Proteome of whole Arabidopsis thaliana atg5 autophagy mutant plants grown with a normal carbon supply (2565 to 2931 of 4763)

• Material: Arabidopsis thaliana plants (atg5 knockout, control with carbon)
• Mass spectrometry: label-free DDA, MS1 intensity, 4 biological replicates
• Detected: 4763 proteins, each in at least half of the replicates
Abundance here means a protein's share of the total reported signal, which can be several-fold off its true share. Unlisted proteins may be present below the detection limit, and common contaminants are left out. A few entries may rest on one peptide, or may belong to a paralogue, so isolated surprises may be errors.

symbol	protein	share (ppm)	seen_in
At1g12010	1-aminocyclopropane-1-carboxylate oxidase 3	15	4/4
DCR	BAHD acyltransferase DCR	15	4/4
At2g37020	Translin family protein	15	4/4
CML27	Probable calcium-binding protein CML27	15	4/4
RGGA	RGG repeats nuclear RNA binding protein A	15	4/4
PTEN2A	Phosphatidylinositol 3,4,5-trisphosphate 3-phosphatase and protein-tyrosine-phosphatase PTEN2A	15	4/4
At5g40690	AT5G40690 protein	15	4/4
GGR	Heterodimeric geranylgeranyl pyrophosphate synthase small subunit, chloroplastic	15	4/4
At1g51160	Trafficking protein particle complex subunit	15	4/4
At3g02710	ARM repeat superfamily protein	15	4/4
RIN1	RuvB-like protein 1	15	4/4
ETFA	Electron transfer flavoprotein subunit alpha, mitochondrial	15	4/4
AHP2	Histidine-containing phosphotransfer protein 2	15	4/4
PEX14	Peroxisomal membrane protein PEX14	15	4/4
AT5G57860.2		15	4/4
CKA1	Casein kinase II subunit alpha-1	15	4/4
At3g46220	E3 UFM1-protein ligase 1 homolog	14	4/4
At3g22980	Elongation factor-like 1	14	4/4
AT5G66860.1		14	4/4
FLN1	Fructokinase-like 1, chloroplastic	14	4/4
At2g19790	AP-4 complex subunit sigma	14	4/4
RABA1A	Ras-related protein RABA1a	14	4/4
At1g26520	CobW C-terminal domain-containing protein	14	4/4
At3g20620	F-box associated beta-propeller type 3 domain-containing protein	14	4/4
At4g34215	Probable carbohydrate esterase At4g34215	14	4/4
PRS5	Ribose-phosphate pyrophosphokinase 5, chloroplastic	14	4/4
UBA2A	UBP1-associated protein 2A	14	4/4
FAD-OXR	Berberine bridge enzyme-like 22	14	4/4
At1g09050	Arginine-glutamic acid dipeptide repeat protein	14	4/4
ACLA-2	ATP-citrate synthase alpha chain protein 2	14	4/4
SCPL29	Serine carboxypeptidase-like 29	14	4/4
At3g04710	tetratricopeptide repeat 10	14	4/4
BCA5	Beta carbonic anhydrase 5, chloroplastic	14	4/4
At5g12950	Proline-tRNA ligase (DUF1680)	14	4/4
BIG2	Brefeldin A-inhibited guanine nucleotide-exchange protein 2	14	4/4
B''ALPHA	Serine/threonine protein phosphatase 2A regulatory subunit B''alpha	14	4/4
RBG4	Glycine-rich RNA-binding protein 4, mitochondrial	14	4/4
At4g33360	farnesol dehydrogenase	14	4/4
PFD3	Prefoldin subunit 3	14	4/4
At4g05150	Uncharacterized protein AT4g05150	14	4/4
At3g25150	AT3g25150/MJL12_9	14	4/4
At5g11420	BIIDXI-like protein At5g11420	14	4/4
At3g50520	Phosphoglycerate mutase-like protein 4	14	4/4
PIP1-5	Probable aquaporin PIP1-5	14	4/4
PFK6	ATP-dependent 6-phosphofructokinase 6	14	4/4
PTAC5	Protein disulfide isomerase pTAC5, chloroplastic	14	4/4
ALPHAC-AD	AP-2 complex subunit alpha-2	14	4/4
At3g14920	Peptide N-acetyl-beta-D-glucosaminyl asparaginase amidase A N-terminal domain-containing protein	14	4/4
At5g38460	Probable dolichyl pyrophosphate Man9GlcNAc2 alpha-1,3-glucosyltransferase	14	4/4
GGPPS1	Heterodimeric geranylgeranyl pyrophosphate synthase large subunit 1, chloroplastic	14	4/4
RPL26B	Large ribosomal subunit protein uL24y	14	4/4
At1g60990	Putative transferase At1g60990, chloroplastic	14	4/4
SMD3B	Small nuclear ribonucleoprotein SmD3b	14	4/4
CIA1	Protein CIA1	14	4/4
At4g20150	Excitatory amino acid transporter	14	4/4
DCI1	Delta(3,5)-Delta(2,4)-dienoyl-CoA isomerase, peroxisomal	14	4/4
PER23	Peroxidase 23	14	4/4
TRX4	Thioredoxin H4	14	4/4
At2g38710	Uncharacterized protein At2g38710	14	4/4
GGCT2;3	Gamma-glutamylcyclotransferase 2-3	14	4/4
OST1A	Dolichyl-diphosphooligosaccharide--protein glycosyltransferase subunit 1A	14	4/4
At3g04780	PITH domain-containing protein At3g04780	14	4/4
TRX2	Thioredoxin H2	14	4/4
IBR3	Probable acyl-CoA dehydrogenase IBR3	14	4/4
RABD2C	Ras-related protein RABD2c	14	4/4
CYCLASE2	Cyclase-like protein 2	14	4/4
ISPE	4-diphosphocytidyl-2-C-methyl-D-erythritol kinase, chloroplastic	14	4/4
At2g41380	(thale cress) hypothetical protein	14	3/4
SHM2	Serine hydroxymethyltransferase 2, mitochondrial	14	4/4
TRM9	tRNA (carboxymethyluridine(34)-5-O)-methyltransferase	14	4/4
At3g03270	Hypoxia Responsive Universal Stress Protein 1	14	4/4
PPT1	Phosphoenolpyruvate/phosphate translocator 1, chloroplastic	14	4/4
At5g01750	Protein LURP-one-related 15	14	4/4
TRM112A	Multifunctional methyltransferase subunit TRM112 homolog A	14	4/4
TPS10	Probable alpha,alpha-trehalose-phosphate synthase [UDP-forming] 10	14	4/4
At4g23620	Ribosomal protein L25/Gln-tRNA synthetase, anti-codon-binding domain-containing protein	14	4/4
At4g17260	L-lactate dehydrogenase	14	4/4
At5g25940	Nodulin-like protein	14	4/4
At4g14930	(thale cress) hypothetical protein	14	4/4
YLMG1-1	YlmG homolog protein 1-1, chloroplastic	14	4/4
CITRX	Thioredoxin-like protein CITRX, chloroplastic	13	4/4
At4g02340	soluble epoxide hydrolase	13	4/4
MURE	UDP-N-acetylmuramoyl-L-alanyl-D-glutamate--2,6-diaminopimelate ligase MurE homolog, chloroplastic	13	4/4
AT2G47960.1		13	4/4
VPS51	Vacuolar protein sorting-associated protein 51 homolog	13	4/4
RABD2A	Ras-related protein RABD2a	13	4/4
At3g18940	Uncharacterized protein At3g18940	13	4/4
SAC9	Probable phosphoinositide phosphatase SAC9	13	4/4
HP30-1	Chloroplastic import inner membrane translocase subunit HP30-1	13	4/4
HHL1	Protein HHL1, chloroplastic	13	4/4
ALDH3F1	Aldehyde dehydrogenase family 3 member F1	13	4/4
AT5G15480.1	MALE FERTILITY-ASSOCIATED ZINC FINGER PROTEIN 1	13	4/4
At3g13800	At3g13800	13	4/4
OSM34	Osmotin-like protein OSM34	13	4/4
HCF173	Protein HIGH CHLOROPHYLL FLUORESCENCE PHENOTYPE 173, chloroplastic	13	4/4
At3g47590	Alpha/beta-Hydrolases superfamily protein	13	4/4
MAP70.2	Microtubule-associated protein 70-2	13	4/4
CHS	Chalcone synthase	13	4/4
At3g45770	Enoyl-[acyl-carrier-protein] reductase, mitochondrial	13	4/4
RABA4B	Ras-related protein RABA4b	13	4/4
DHNAT1	1,4-dihydroxy-2-naphthoyl-CoA thioesterase 1	13	4/4
FTRA1	Ferredoxin-thioredoxin reductase subunit A1, chloroplastic	13	4/4
NIFU5	NifU-like protein 5, mitochondrial	13	4/4
At2g33840	Tyrosine--tRNA ligase 1, cytoplasmic	13	4/4
PHB1	Prohibitin-1, mitochondrial	13	4/4
At5g52960	(thale cress) hypothetical protein	13	4/4
At2g23120	Expressed protein	13	4/4
CWINV6	Beta-fructofuranosidase, insoluble isoenzyme CWINV6	13	4/4
At1g78150	(thale cress) hypothetical protein	13	4/4
At3g44713	Uncharacterized protein	13	4/4
At5g16040	At5g16040	13	4/4
ZFWD2	Zinc finger CCCH domain-containing protein 63	13	4/4
PMI1	Protein PLASTID MOVEMENT IMPAIRED 1	13	4/4
At1g66130	NAD(P)-binding Rossmann-fold superfamily protein	13	4/4
ERF1-1	Eukaryotic peptide chain release factor subunit 1-1	13	4/4
CLPS3	Protein CLP1 homolog	13	4/4
UGT87A2	UDP-glycosyltransferase 87A2	13	4/4
At4g32050	Neurochondrin family protein	13	4/4
At5g48020	2-oxoglutarate (2OG) and Fe(II)-dependent oxygenase superfamily protein	13	4/4
TDX	TPR repeat-containing thioredoxin TDX	13	4/4
UGT78D2	Flavonol 3-O-glucosyltransferase	13	4/4
PMEI10	Pectinesterase inhibitor 10	13	4/4
CUL4	Cullin-4	13	4/4
CFM3B	CRM-domain containing factor CFM3B, chloroplastic	13	4/4
ASN3	Asparagine synthetase [glutamine-hydrolyzing] 3	13	4/4
At5g52190	At5g52190	13	4/4
At1g71840	Transducin family protein / WD-40 repeat family protein	13	4/4
EIF2A	Eukaryotic translation initiation factor 2 subunit alpha	13	4/4
PUX1	Plant UBX domain-containing protein 1	13	4/4
RPS11B	Small ribosomal subunit protein uS17y	13	4/4
At1g27530	Ubiquitin-fold modifier-conjugating enzyme 1	13	4/4
At2g26370	At2g26370	13	4/4
XTH4	Xyloglucan endotransglucosylase/hydrolase protein 4	13	4/4
TSB2	Tryptophan synthase beta chain 2, chloroplastic	13	4/4
AAP19-1	AP-1 complex subunit sigma-1	13	4/4
AT3G05000.1		13	4/4
At2g04520	Eukaryotic translation initiation factor 4C	13	4/4
SNX1	Sorting nexin 1	13	4/4
RPL27AC	Large ribosomal subunit protein uL15x	13	4/4
At1g77122	At1g77122	13	4/4
HDA6	Histone deacetylase 6	12	4/4
AT2G03140.12		12	4/4
AT5G11720.1	alpha-glucosidase	12	4/4
At2g29670	Uncharacterized protein At2g29670	12	4/4
RPL39B	Large ribosomal subunit protein eL39y	12	4/4
SDR	Tropinone reductase homolog At2g29360	12	4/4
At5g44320	Eukaryotic translation initiation factor 3 subunit D	12	4/4
At5g25770	Alpha/beta-Hydrolases superfamily protein	12	4/4
IPMS2	2-isopropylmalate synthase 2, chloroplastic	12	4/4
At4g36945	PI-PLC X domain-containing protein At5g67130	12	4/4
At3g19000	2-oxoglutarate (2OG) and Fe(II)-dependent oxygenase superfamily protein	12	4/4
ALAAT2	Alanine aminotransferase 2, mitochondrial	12	4/4
PHYB	Phytochrome B	12	4/4
At3g08960	ARM repeat superfamily protein	12	4/4
FTSH2	ATP-dependent zinc metalloprotease FTSH 2, chloroplastic	12	4/4
SRP-54C	Signal recognition particle subunit SRP54 3	12	4/4
At2g34460	Uncharacterized protein At2g34460, chloroplastic	12	4/4
ADF10	Actin-depolymerizing factor 10	12	4/4
AT4G29520.1	Sensitive to Salt1	12	4/4
AT1G70200.1	HIGH PHOTOSYNTHETIC EFFICIENCY 1	12	4/4
DME	Transcriptional activator DEMETER	12	4/4
MPC1	Mitochondrial pyruvate carrier 1	12	4/4
At1g63610	unknown protein	12	4/4
TOM5	Mitochondrial import receptor subunit TOM5 homolog	12	4/4
SSL8	Protein STRICTOSIDINE SYNTHASE-LIKE 8	12	4/4
GC5	Golgin candidate 5	12	4/4
At5g46420	Uncharacterized protein At5g46420	12	4/4
AT1G17210.1	IAP-like protein 1, ARABIDOPSIS IAP-LIKE PROTEIN	12	4/4
BAM2	Beta-amylase 2, chloroplastic	12	4/4
P4H2	Prolyl 4-hydroxylase 2	12	4/4
At1g05720	Selenoprotein F	12	4/4
PME44	Probable pectinesterase/pectinesterase inhibitor 44	12	4/4
At5g24060	Pentatricopeptide repeat (PPR) superfamily protein	12	4/4
NFD5	Small ribosomal subunit protein mS77 (rPPR2)	12	4/4
At1g31160	HISTIDINE TRIAD NUCLEOTIDE-BINDING 2	12	4/4
At1g14450	NADH dehydrogenase [ubiquinone] 1 beta subcomplex subunit 3-B	12	4/4
UXS4	UDP-glucuronic acid decarboxylase 4	12	4/4
At5g03660	Uncharacterized protein	12	4/4
RE	Protein RETICULATA, chloroplastic	12	4/4
RD21C	Probable cysteine protease RD21C	12	4/4
PSA3	Photosystem I assembly factor PSA3, chloroplastic	12	4/4
KIC	Calcium-binding protein KIC	12	4/4
At1g22330	RRM domain-containing protein	12	4/4
At1g68300	(thale cress) hypothetical protein	12	4/4
At1g33780	Electron transporter, putative (DUF179)	12	4/4
LTPG1	Non-specific lipid transfer protein GPI-anchored 1	12	4/4
VPS35A	Vacuolar protein sorting-associated protein 35A	12	4/4
At3g51660	MIF/D-DT-like 3	12	4/4
At1g33490	E3 ubiquitin-protein ligase	12	4/4
PP2C64	Probable protein phosphatase 2C 64	12	4/4
RPS10A	Small ribosomal subunit protein eS10z	12	4/4
At1g29040	50S ribosomal protein L34	11	4/4
At3g22120	cell wall-plasma membrane linker protein	11	4/4
At2g42710	Uncharacterized protein At2g42710	11	4/4
MSI4	WD-40 repeat-containing protein MSI4	11	4/4
ACP2	Acyl carrier protein 2, chloroplastic	11	4/4
LSM8	Sm-like protein LSM8	11	4/4
At2g37230	Large ribosomal subunit protein mL102 (rPPR5)	11	4/4
BAHD1	BAHD acyltransferase At5g47980	11	4/4
VPS9A	Vacuolar protein sorting-associated protein 9A	11	4/4
VOZ2	Transcription factor VOZ2	11	4/4
At2g15320	Leucine-rich repeat (LRR) family protein	11	4/4
AT3G59870.1		11	4/4
TMK3	Receptor-like kinase TMK3	11	4/4
At4g10050	protein phosphatase methylesterase	11	4/4
LTPG11	Non-specific lipid transfer protein GPI-anchored 11	11	4/4
PREP2	Presequence protease 2, chloroplastic/mitochondrial	11	4/4
COPT5	Copper transporter 5	11	4/4
RPL12C	Large ribosomal subunit protein uL11x	11	4/4
rpoC2	DNA-directed RNA polymerase subunit beta''	11	4/4
GEM	GLABRA2 expression modulator	11	4/4
SEC23A	Protein transport protein SEC23 A	11	4/4
DDB1B	DNA damage-binding protein 1b	11	4/4
At1g36280	Adenylosuccinate lyase	11	4/4
CYP26-2	Peptidyl-prolyl cis-trans isomerase CYP26-2, chloroplastic	11	4/4
At4g26910	Dihydrolipoyllysine-residue succinyltransferase component of 2-oxoglutarate dehydrogenase complex 2, mitochondrial	11	4/4
At1g45015	MD-2-related lipid recognition domain-containing protein	11	4/4
ICDH	Peroxisomal isocitrate dehydrogenase [NADP]	11	4/4
UGT71D2	UDP-glycosyltransferase 71D2	11	4/4
UBC27	Ubiquitin-conjugating enzyme E2 27	11	4/4
At4g33830	Glycosyl hydrolase family 10 protein	11	4/4
OBAP1A	Oil body-associated protein 1A	11	4/4
KIN11	SNF1-related protein kinase catalytic subunit alpha KIN11	11	4/4
LACS6	Long chain acyl-CoA synthetase 6, peroxisomal	11	4/4
AMPD	AMP deaminase	11	4/4
MOS14	Transportin MOS14	11	4/4
At4g28706	PfkB-like carbohydrate kinase family protein	11	4/4
JAL4	Jacalin-related lectin 4	11	4/4
PUMY	Pseudouridine-5'-phosphate glycosidase	11	4/4
At1g26460	Pentatricopeptide repeat-containing protein At1g26460, mitochondrial	11	4/4
At2g36360	AT2G36360 protein	11	4/4
UPL1	E3 ubiquitin-protein ligase UPL1	11	4/4
At5g53620	DUF7725 domain-containing protein	11	4/4
PIP1-1	Aquaporin PIP1-1	11	4/4
At5g04710	M18 aspartyl aminopeptidase2	11	4/4
At4g12130	Putative transferase At4g12130, mitochondrial	11	4/4
GAUT9	Probable galacturonosyltransferase 9	11	4/4
GDPD5	Glycerophosphodiester phosphodiesterase GDPD5	11	4/4
At1g24610	(thale cress) hypothetical protein	11	4/4
FIM5	Fimbrin-5	11	4/4
MES7	Methylesterase 7	11	4/4
SRP9	Signal recognition particle 9 kDa protein	11	4/4
MPPalpha2	Probable mitochondrial-processing peptidase subunit alpha-2, chloroplastic/mitochondrial	11	4/4
CYS4	Cysteine proteinase inhibitor 4	11	4/4
At2g04690	Pyridoxamine 5'-phosphate oxidase family protein	11	4/4
At1g26160	5'-deoxynucleotidase	11	4/4
At1g14650	Probable splicing factor 3A subunit 1	11	4/4
RH47	DEAD-box ATP-dependent RNA helicase 47, mitochondrial	11	4/4
RPS29A	Small ribosomal subunit protein uS14z/uS14y/uS14x	11	4/4
BOLA2	Protein BOLA2	11	4/4
At2g47250	Probable pre-mRNA-splicing factor ATP-dependent RNA helicase DEAH3	11	4/4
At2g34970	Translation initiation factor eIF2B subunit epsilon	11	4/4
At1g16700	NADH dehydrogenase [ubiquinone] iron-sulfur protein 8-B, mitochondrial	11	4/4
AT4G22010.1	SKU5 similar 4	11	4/4
GGP3	Gamma-glutamyl peptidase 3	11	4/4
At1g35420	Carboxymethylenebutenolidase homolog	11	4/4
AT3G59820.2	leucine zipper-EF-hand-containing transmembrane protein 1	11	4/4
CP12-2	Calvin cycle protein CP12-2, chloroplastic	11	4/4
PDC1	Pyruvate decarboxylase 1	11	4/4
MAP1A	Methionine aminopeptidase 1A	11	4/4
At5g10730	NAD(P)-binding domain-containing protein	11	4/4
KDSA2	2-dehydro-3-deoxyphosphooctonate aldolase 2	10	4/4
CID10	Polyadenylate-binding protein-interacting protein 10	10	4/4
At2g43590	Endochitinase At2g43590	10	4/4
RPS15AD	Small ribosomal subunit protein uS8x	10	4/4
GPP1	(DL)-glycerol-3-phosphatase 1, mitochondrial	10	4/4
At4g38370	Phosphoglycerate mutase family protein	10	4/4
At2g03640	Nuclear transport factor 2 (NTF2) family protein with RNA binding (RRM-RBD-RNP motifs) domain	10	4/4
NOA1	NO-associated protein 1, chloroplastic/mitochondrial	10	4/4
STR4	Rhodanese-like domain-containing protein 4, chloroplastic	10	4/4
At1g02816	Uncharacterized protein	10	4/4
At3g51730	Pulmonary surfactant-associated protein B	10	4/4
At5g49210	AT5g49210/K21P3_8	10	4/4
MORF5	Multiple organellar RNA editing factor 5, chloroplastic/mitochondrial	10	4/4
ORRM6	Organelle RRM domain-containing protein 6, chloroplastic	10	4/4
TMN2	Transmembrane 9 superfamily member 2	10	4/4
IMPA3	Importin subunit alpha-3	10	4/4
ABCB3	ABC transporter B family member 3	10	4/4
VAC14	Protein VAC14 homolog	10	4/4
Mge1	GrpE protein homolog 1, mitochondrial	10	4/4
RER1B	Protein RER1B	10	4/4
At1g10510	embryo defective 2004	10	4/4
At1g30820	CTP synthase 1	10	4/4
At2g19870	rRNA methyltransferase 1, mitochondrial	10	4/4
AGD6	Probable ADP-ribosylation factor GTPase-activating protein AGD6	10	4/4
At3g15180	ARM repeat superfamily protein	10	4/4
ERDJ2A	DnaJ protein ERDJ2A	10	4/4
At3g61260	Uncharacterized protein At3g61260	10	4/4
At4g34412	At4g34412	10	4/4
At3g01590	glucose-6-phosphate 1-epimerase	10	4/4
UGE4	UDP-glucose 4-epimerase 4	10	4/4
At5g16730	WEB family protein At5g16730, chloroplastic	10	4/4
UBC5	Ubiquitin-conjugating enzyme E2 5	10	4/4
At5g19050	Uncharacterized protein	10	4/4
LARP1A	La-related protein 1A	10	4/4
DRMH1	Dormancy-associated protein homolog 1	10	4/4
RABC1	Ras-related protein RABC1	10	4/4
At4g39680	SAP domain-containing protein	10	4/4
GGT3	Glutathione hydrolase 3	10	4/4
At2g20060	Large ribosomal subunit protein uL4m	10	4/4
GET3D	ATPase GET3D, chloroplastic	10	4/4
PCK2	Phosphoenolpyruvate carboxykinase (ATP) 2	10	4/4
AAC2	ADP,ATP carrier protein 2, mitochondrial	10	4/4
At3g07300	Translation initiation factor eIF2B subunit beta	10	4/4
At2g35820	Uncharacterized protein At2g35820	10	4/4
AIG2A	Protein AIG2 A	9.9	4/4
At4g04320	Malonyl-CoA decarboxylase family protein	9.9	4/4
At3g20230	Ribosomal L18p/L5e family protein	9.9	4/4
At4g05400	At4g05400	9.9	4/4
At3g09250	Nuclear transport factor 2 (NTF2) family protein	9.8	4/4
MTV1	Protein MODIFIED TRANSPORT TO THE VACUOLE 1	9.8	4/4
PPL1	PsbP-like protein 1, chloroplastic	9.8	4/4
At3g55240	Uncharacterized protein At3g55240	9.8	4/4
GLX2-4	Probable hydroxyacylglutathione hydrolase 2, chloroplastic	9.8	4/4
CKL3	Casein kinase 1-like protein 3	9.8	4/4
At5g12240	unknown protein	9.8	4/4
At2g30930	Expressed protein	9.7	4/4
ISPD	2-C-methyl-D-erythritol 4-phosphate cytidylyltransferase, chloroplastic	9.7	4/4
CML49	Probable calcium-binding protein CML49	9.7	4/4
AT3G52230.1		9.7	4/4
GAT1	Thioredoxin M3, chloroplastic	9.7	4/4
At1g21630	Arabidopsis thaliana EH domain containing protein 2	9.7	4/4
PIFI	Protein POST-ILLUMINATION CHLOROPHYLL FLUORESCENCE INCREASE, chloroplastic	9.7	4/4
SMD1B	Small nuclear ribonucleoprotein SmD1b	9.7	4/4
At5g52580	TBC1 domain family member 15	9.7	4/4
At2g33845	Expressed protein	9.7	4/4
AT3G14900.1	EMBRYO DEFECTIVE 3120	9.7	4/4
At5g58200	Phosphoesterase	9.7	4/4
NUDT19	Nudix hydrolase 19, chloroplastic	9.7	4/4
OTU1	OVARIAN TUMOR DOMAIN-containing deubiquitinating enzyme 1	9.6	4/4
HDA5	Histone deacetylase 5	9.6	4/4
GSTU24	Glutathione S-transferase U24	9.6	4/4
SGT1A	Protein SGT1 homolog A	9.6	4/4
PRMT3	Probable protein arginine N-methyltransferase 3	9.6	4/4
JMJ30	Lysine-specific demethylase JMJ30	9.6	4/4
AGD8	Probable ADP-ribosylation factor GTPase-activating protein AGD8	9.6	4/4
AOC2	Allene oxide cyclase 2, chloroplastic	9.5	4/4
JAL20	Jacalin-related lectin 20	9.5	4/4
EMB514	Protein EMBRYO DEFECTIVE 514	9.5	4/4
SAT3	Serine acetyltransferase 3, mitochondrial	9.5	4/4
RPL2-N	Large ribosomal subunit protein uL2mz, N-terminal part	9.5	4/4
At3g15810	Protein LURP-one-related 12	9.5	4/4
AT5G64670.1		9.5	4/4
PPOX1	Pyridoxine/pyridoxamine 5'-phosphate oxidase 1, chloroplastic	9.5	4/4
ABCB14	ABC transporter B family member 14	9.5	4/4
CSN8	COP9 signalosome complex subunit 8	9.5	4/4
FTSH12	ATP-dependent zinc metalloprotease FTSH 12, chloroplastic	9.5	4/4
At5g48840	Pantoate--beta-alanine ligase	9.4	4/4
At1g73110	Ribulose bisphosphate carboxylase/oxygenase activase, chloroplastic	9.4	4/4
At5g14680	Adenine nucleotide alpha hydrolases-like superfamily protein	9.4	4/4
At3g07810	Putative RNA-binding protein	9.4	4/4
SCPL11	Serine carboxypeptidase-like 11	9.4	4/4
ABA2	Xanthoxin dehydrogenase	9.4	4/4
KEA2	K(+) efflux antiporter 2, chloroplastic	9.4	4/4
BGLU46	Beta-glucosidase 46	9.4	4/4
At3g03070	NADH dehydrogenase [ubiquinone] iron-sulfur protein 6, mitochondrial	9.4	4/4
ATS3A	Embryo-specific protein ATS3A	9.3	4/4
AT5G54760.3		9.3	4/4
TIM50	Mitochondrial import inner membrane translocase subunit TIM50	9.3	4/4
MAPDA	N6-mAMP deaminase	9.3	4/4
PDF1B	Peptide deformylase 1B, chloroplastic/mitochondrial	9.3	4/4
RPL21M	Large ribosomal subunit protein bL21m	9.3	4/4
ndhI	NAD(P)H-quinone oxidoreductase subunit I, chloroplastic	9.3	4/4
CLH1	Chlorophyllase-1	9.2	4/4
RH11	DEAD-box ATP-dependent RNA helicase 11	9.2	4/4
TH1	Thiamine biosynthetic bifunctional enzyme TH1, chloroplastic	9.2	4/4
At4g23050	non-specific serine/threonine protein kinase	9.2	4/4